**RSU1 Ras suppressor protein 1, Bos taurus**

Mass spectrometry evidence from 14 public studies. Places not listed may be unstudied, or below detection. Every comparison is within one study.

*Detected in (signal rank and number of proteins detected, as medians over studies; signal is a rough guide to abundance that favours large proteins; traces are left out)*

granulosa cells; no. 150 of 4100 (1 study)
myoblasts; no. 330 of 4800 (1 study)
submandibular gland; no. 390 of 3100 (1 study)
blood serum; no. 160 of 400 (1 study)
kidney; no. 970 of 5200 (1 study)
MDBK cells; no. 840 of 3100 (1 study)
arcuate nucleus; no. 980 of 4300 (1 study)
MDBK cells (Bos taurus with Caprine alphaherpesvirus 1); no. 910 of 3100 (1 study)
endometrial epithelial cells; no. 780 of 1700 (1 study)
anterior pituitary; no. 1300 of 3800 (1 study)
testis; no. 1700 of 4400 (1 study)
rumen epithelium; no. 1800 of 3000 (1 study)

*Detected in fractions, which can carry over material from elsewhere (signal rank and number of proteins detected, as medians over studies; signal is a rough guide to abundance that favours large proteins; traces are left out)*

oviduct, decellularized extracellular matrix; no. 570 of 2500 (1 study)
ovarian medulla, decellularized extracellular matrix; no. 550 of 2200 (1 study)
heart, mitochondria; no. 1000 of 3500 (1 study)

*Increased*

heat inactivation after EV depletion vs no heat inactivation — small extracellular vesicles isolated by ultracentrifugation from foetal bovine serum — 2.4× (n=3)

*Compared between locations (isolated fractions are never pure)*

endometrium vs oviduct — Bos taurus decellularized extracellular matrix — 1.6× lower (n=10)